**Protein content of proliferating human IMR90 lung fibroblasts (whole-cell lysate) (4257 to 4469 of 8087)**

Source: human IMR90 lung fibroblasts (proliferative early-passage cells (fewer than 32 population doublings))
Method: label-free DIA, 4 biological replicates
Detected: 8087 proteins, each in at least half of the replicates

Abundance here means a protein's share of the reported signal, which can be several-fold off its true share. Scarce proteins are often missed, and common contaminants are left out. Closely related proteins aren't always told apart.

4257. SLC1A4, Neutral amino acid transporter A  13 ppm
4258. TMEM205, Transmembrane protein 205  13 ppm
4259. PPIP5K2, Inositol hexakisphosphate and diphosphoinositol-pentakisphosphate kinase  13 ppm
4260. BCL9L, B-cell CLL/lymphoma 9-like protein  13 ppm
4261. TTC19, Tetratricopeptide repeat protein 19, mitochondrial  13 ppm
4262. ELMOD2, ELMO domain-containing protein 2  13 ppm
4263. PTPRF, Receptor-type tyrosine-protein phosphatase F  13 ppm
4264. AIFM2, Ferroptosis suppressor protein 1  13 ppm
4265. MFSD12, Major facilitator superfamily domain-containing protein 12  13 ppm
4266. DPF3, Zinc finger protein DPF3  13 ppm
4267. DDX31, ATP-dependent DNA helicase DDX31  13 ppm
4268. SUPV3L1, ATP-dependent RNA helicase SUPV3L1, mitochondrial  13 ppm
4269. FUCA2, Plasma alpha-L-fucosidase  13 ppm
4270. TBP, TATA-box-binding protein  13 ppm
4271. POLR1G, DNA-directed RNA polymerase I subunit RPA34  13 ppm
4272. SYNGR1, Synaptogyrin-1  13 ppm
4273. SEC22A, Vesicle-trafficking protein SEC22a  13 ppm
4274. NCAPG2, Condensin-2 complex subunit G2  13 ppm
4275. EIF4ENIF1, Eukaryotic translation initiation factor 4E transporter  13 ppm
4276. SLFN11, Schlafen family member 11  13 ppm
4277. SIRT2, NAD-dependent protein deacetylase sirtuin-2  13 ppm
4278. RDH14, Retinol dehydrogenase 14  13 ppm
4279. IRF2BPL, Probable E3 ubiquitin-protein ligase IRF2BPL  13 ppm
4280. DLG5, Disks large homolog 5  13 ppm
4281. IRF2BP1, Interferon regulatory factor 2-binding protein 1  13 ppm
4282. AP1G2, AP-1 complex subunit gamma-like 2  13 ppm
4283. JCAD, Junctional cadherin 5-associated protein  13 ppm
4284. MTX3, Metaxin-3  13 ppm
4285. COIL, Coilin  13 ppm
4286. CCDC134, Coiled-coil domain-containing protein 134  13 ppm
4287. BGN, Biglycan  13 ppm
4288. EML2, Echinoderm microtubule-associated protein-like 2  13 ppm
4289. TRIM32, E3 ubiquitin-protein ligase TRIM32  13 ppm
4290. IRS1, Insulin receptor substrate 1  13 ppm
4291. BRD8, Bromodomain-containing protein 8  13 ppm
4292. DUSP23, Dual specificity protein phosphatase 23  13 ppm
4293. MPC2, Mitochondrial pyruvate carrier 2  13 ppm
4294. TRPM4, Transient receptor potential cation channel subfamily M member 4  13 ppm
4295. NTAN1, Protein N-terminal asparagine amidohydrolase  13 ppm
4296. PALM, Paralemmin-1  13 ppm
4297. NELFCD, Negative elongation factor C/D  13 ppm
4298. FIG4, Polyphosphoinositide phosphatase  13 ppm
4299. FILIP1L, Filamin A-interacting protein 1-like  13 ppm
4300. THADA, tRNA (32-2'-O)-methyltransferase regulator THADA  13 ppm
4301. OTULIN, Ubiquitin thioesterase otulin  13 ppm
4302. MFN1, Mitofusin-1  13 ppm
4303. CNOT10, CCR4-NOT transcription complex subunit 10  13 ppm
4304. TSPYL5, Testis-specific Y-encoded-like protein 5  13 ppm
4305. SNX11, Sorting nexin-11  13 ppm
4306. CRLF3, Cytokine receptor-like factor 3  13 ppm
4307. LRP12, Low-density lipoprotein receptor-related protein 12  13 ppm
4308. XYLT1, Xylosyltransferase 1  13 ppm
4309. NELFB, Negative elongation factor B  13 ppm
4310. PHF8, Histone lysine demethylase PHF8  13 ppm
4311. MRPL53, Large ribosomal subunit protein mL53  13 ppm
4312. CUL7, Cullin-7  13 ppm
4313. UBL4A, Ubiquitin-like protein 4A  13 ppm
4314. RAB24, Ras-related protein Rab-24  13 ppm
4315. UBOX5, RING finger protein 37  13 ppm
4316. GTF3C5, General transcription factor 3C polypeptide 5  13 ppm
4317. MGRN1, E3 ubiquitin-protein ligase MGRN1  13 ppm
4318. THOC6, THO complex subunit 6  13 ppm
4319. PHLDB2, Pleckstrin homology-like domain family B member 2  12 ppm
4320. EPN2, Epsin-2  12 ppm
4321. PI4KB, Phosphatidylinositol 4-kinase beta  12 ppm
4322. NSRP1, Nuclear speckle splicing regulatory protein 1  12 ppm
4323. PLCD1, 1-phosphatidylinositol 4,5-bisphosphate phosphodiesterase delta-1  12 ppm
4324. ADGRE5, Adhesion G protein-coupled receptor E5  12 ppm
4325. TMBIM1, Protein lifeguard 3  12 ppm
4326. GPHN, Gephyrin  12 ppm
4327. CASP7, Caspase-7  12 ppm
4328. NDUFB9, NADH dehydrogenase [ubiquinone] 1 beta subcomplex subunit 9  12 ppm
4329. CTDNEP1, CTD nuclear envelope phosphatase 1  12 ppm
4330. INPP5B, Type II inositol 1,4,5-trisphosphate 5-phosphatase  12 ppm
4331. PDPR, Pyruvate dehydrogenase phosphatase regulatory subunit, mitochondrial  12 ppm
4332. EXOG, Nuclease EXOG, mitochondrial  12 ppm
4333. AGAP3, Arf-GAP with GTPase, ANK repeat and PH domain-containing protein 3  12 ppm
4334. SLC9A7, Sodium/hydrogen exchanger 7  12 ppm
4335. MYO10, Unconventional myosin-X  12 ppm
4336. SC5D, Lathosterol oxidase  12 ppm
4337. MNAT1, CDK-activating kinase assembly factor MAT1  12 ppm
4338. FCHSD1, F-BAR and double SH3 domains protein 1  12 ppm
4339. CHIC2, Cysteine-rich hydrophobic domain-containing protein 2  12 ppm
4340. TMEM167B, Protein kish-B  12 ppm
4341. CAMKK2, Calcium/calmodulin-dependent protein kinase kinase 2  12 ppm
4342. CREB1, Cyclic AMP-responsive element-binding protein 1  12 ppm
4343. VPS8, Vacuolar protein sorting-associated protein 8 homolog  12 ppm
4344. POLE3, DNA polymerase epsilon subunit 3  12 ppm
4345. RASA3, Ras GTPase-activating protein 3  12 ppm
4346. RWDD4, RWD domain-containing protein 4  12 ppm
4347. ITFG1, T-cell immunomodulatory protein  12 ppm
4348. PMM1, Phosphomannomutase 1  12 ppm
4349. TNFAIP8, Tumor necrosis factor alpha-induced protein 8  12 ppm
4350. BCAM, Basal cell adhesion molecule  12 ppm
4351. SFSWAP, Splicing factor, suppressor of white-apricot homolog  12 ppm
4352. CRELD2, Protein disulfide isomerase CRELD2  12 ppm
4353. XPO4, Exportin-4  12 ppm
4354. OBSL1, Obscurin-like protein 1  12 ppm
4355. THOC5, THO complex subunit 5  12 ppm
4356. DYNLT1, Dynein light chain Tctex-type 1  12 ppm
4357. ERI1, 3'-5' exoribonuclease 1  12 ppm
4358. SLC7A6, Y+L amino acid transporter 2  12 ppm
4359. INPP5K, Inositol polyphosphate 5-phosphatase K  12 ppm
4360. BAP1, Ubiquitin carboxyl-terminal hydrolase BAP1  12 ppm
4361. EXOC6, Exocyst complex component 6  12 ppm
4362. PHF3, PHD finger protein 3  12 ppm
4363. PRRX1, Paired mesoderm homeobox protein 1  12 ppm
4364. EMC10, ER membrane protein complex subunit 10  12 ppm
4365. SLC12A9, Solute carrier family 12 member 9  12 ppm
4366. RTF2, Replication termination factor 2  12 ppm
4367. BCL9, B-cell CLL/lymphoma 9 protein  12 ppm
4368. MED15, Mediator of RNA polymerase II transcription subunit 15  12 ppm
4369. AP4M1, AP-4 complex subunit mu-1  12 ppm
4370. APOOL, MICOS complex subunit MIC27  12 ppm
4371. CDC20, Cell division cycle protein 20 homolog  12 ppm
4372. RAB43, Ras-related protein Rab-43  12 ppm
4373. GPT2, Alanine aminotransferase 2  12 ppm
4374. TMEM50A, Transmembrane protein 50A  12 ppm
4375. PSME3IP1, PSME3-interacting protein  12 ppm
4376. F3, Tissue factor  12 ppm
4377. PLK1, Serine/threonine-protein kinase PLK1  12 ppm
4378. ATP6V0A2, V-type proton ATPase 116 kDa subunit a 2  12 ppm
4379. NUB1, NEDD8 ultimate buster 1  12 ppm
4380. SLC19A1, Reduced folate transporter  12 ppm
4381. FNTB, Protein farnesyltransferase subunit beta  12 ppm
4382. RRP8, Ribosomal RNA-processing protein 8  12 ppm
4383. NLE1, Notchless protein homolog 1  12 ppm
4384. BAIAP2, BAR/IMD domain-containing adapter protein 2  12 ppm
4385. ARHGAP21, Rho GTPase-activating protein 21  12 ppm
4386. DNAJC21, DnaJ homolog subfamily C member 21  12 ppm
4387. CTNNA2, Catenin alpha-2  12 ppm
4388. NFATC4, Nuclear factor of activated T-cells, cytoplasmic 4  12 ppm
4389. KANK1, KN motif and ankyrin repeat domain-containing protein 1  12 ppm
4390. MKLN1, Muskelin  12 ppm
4391. NR2F2, COUP transcription factor 2  12 ppm
4392. VPS36, Vacuolar protein-sorting-associated protein 36  12 ppm
4393. OAS3, 2'-5'-oligoadenylate synthase 3  12 ppm
4394. BCL2L13, Bcl-2-like protein 13  12 ppm
4395. GTF2E1, General transcription factor IIE subunit 1  12 ppm
4396. IFNGR1, Interferon gamma receptor 1  12 ppm
4397. ZNF22, Zinc finger protein 22  12 ppm
4398. MEN1, Menin  12 ppm
4399. BIN1, Myc box-dependent-interacting protein 1  12 ppm
4400. SNUPN, Snurportin-1  12 ppm
4401. BSDC1, BSD domain-containing protein 1  12 ppm
4402. NME3, Nucleoside diphosphate kinase 3  12 ppm
4403. SMARCAD1, SWI/SNF-related matrix-associated actin-dependent regulator of chromatin subfamily A containing DEAD/H box 1  12 ppm
4404. PJA2, E3 ubiquitin-protein ligase Praja-2  12 ppm
4405. BNIP3, BCL2/adenovirus E1B 19 kDa protein-interacting protein 3  12 ppm
4406. MOB2, MOB kinase activator 2  12 ppm
4407. MT-ND5, NADH-ubiquinone oxidoreductase chain 5  12 ppm
4408. RNF14, E3 ubiquitin-protein ligase RNF14  12 ppm
4409. PTPRS, Receptor-type tyrosine-protein phosphatase S  12 ppm
4410. MRPL54, Large ribosomal subunit protein mL54  12 ppm
4411. SH3BP1, SH3 domain-binding protein 1  12 ppm
4412. CIAO2B, Cytosolic iron-sulfur assembly component 2B  12 ppm
4413. STEAP1, STEAP1 protein  12 ppm
4414. PGM5, Phosphoglucomutase-like protein 5  12 ppm
4415. TFE3, Transcription factor E3  12 ppm
4416. AGPAT3, 1-acyl-sn-glycerol-3-phosphate acyltransferase gamma  12 ppm
4417. ZNF148, Zinc finger protein 148  12 ppm
4418. NDRG1, Protein NDRG1  12 ppm
4419. RMND1, Required for meiotic nuclear division protein 1 homolog  12 ppm
4420. PTPRK, Receptor-type tyrosine-protein phosphatase kappa  12 ppm
4421. ACAP2, Arf-GAP with coiled-coil, ANK repeat and PH domain-containing protein 2  12 ppm
4422. FOXRED1, FAD-dependent oxidoreductase domain-containing protein 1  12 ppm
4423. TRAPPC6B, Trafficking protein particle complex subunit 6B  12 ppm
4424. VANGL1, Vang-like protein 1  12 ppm
4425. SAAL1, Protein SAAL1  12 ppm
4426. CDKN2AIP, CDKN2A-interacting protein  12 ppm
4427. AFDN, Afadin  12 ppm
4428. UFSP2, Ufm1-specific protease 2  12 ppm
4429. CASK, Peripheral plasma membrane protein CASK  12 ppm
4430. CDH11, Cadherin-11  12 ppm
4431. ATE1, Arginyl-tRNA--protein transferase 1  12 ppm
4432. METTL26, Methyltransferase-like 26  12 ppm
4433. LIMK2, LIM domain kinase 2  12 ppm
4434. ARMC10, Armadillo repeat-containing protein 10  12 ppm
4435. SYTL2, Synaptotagmin-like protein 2  12 ppm
4436. TRIM5, Tripartite motif-containing protein 5  12 ppm
4437. MTOR, Serine/threonine-protein kinase mTOR  12 ppm
4438. TMEM181, Transmembrane protein 181  12 ppm
4439. TSR3, 18S rRNA aminocarboxypropyltransferase  12 ppm
4440. FBXL18, F-box/LRR-repeat protein 18  12 ppm
4441. METTL1, tRNA (guanine-N(7)-)-methyltransferase  12 ppm
4442. DCAF7, DDB1- and CUL4-associated factor 7  12 ppm
4443. STC2, Stanniocalcin-2  12 ppm
4444. QPCTL, Glutaminyl-peptide cyclotransferase-like protein  12 ppm
4445. NOTCH1, Neurogenic locus notch homolog protein 1  12 ppm
4446. SCFD2, Sec1 family domain-containing protein 2  12 ppm
4447. VAV2, Guanine nucleotide exchange factor VAV2  12 ppm
4448. TENM3, Teneurin-3  12 ppm
4449. CEP131, Centrosomal protein of 131 kDa  12 ppm
4450. NUDT2, Bis(5'-nucleosyl)-tetraphosphatase [asymmetrical]  12 ppm
4451. HAUS8, HAUS augmin-like complex subunit 8  12 ppm
4452. NADK2, NAD kinase 2, mitochondrial  12 ppm
4453. GOLGA7, Golgin subfamily A member 7  12 ppm
4454. RRM2B, Ribonucleoside-diphosphate reductase subunit M2 B  12 ppm
4455. MASTL, Serine/threonine-protein kinase greatwall  12 ppm
4456. IRAK4, Interleukin-1 receptor-associated kinase 4  12 ppm
4457. FHIP1B, FHF complex subunit HOOK-interacting protein 1B  12 ppm
4458. SURF6, Surfeit locus protein 6  12 ppm
4459. SYNRG, Synergin gamma  12 ppm
4460. HDDC2, 5'-deoxynucleotidase HDDC2  12 ppm
4461. CCDC9B, Coiled-coil domain-containing protein 9B  12 ppm
4462. UBE2J1, Ubiquitin-conjugating enzyme E2 J1  12 ppm
4463. WIPI1, WD repeat domain phosphoinositide-interacting protein 1  11 ppm
4464. DCXR, L-xylulose reductase  11 ppm
4465. SLC30A9, Proton-coupled zinc antiporter SLC30A9, mitochondrial  11 ppm
4466. ERCC2, General transcription and DNA repair factor IIH helicase subunit XPD  11 ppm
4467. PPP1R14B, Protein phosphatase 1 regulatory subunit 14B  11 ppm
4468. PRMT9, Protein arginine N-methyltransferase 9  11 ppm
4469. HAUS6, HAUS augmin-like complex subunit 6  11 ppm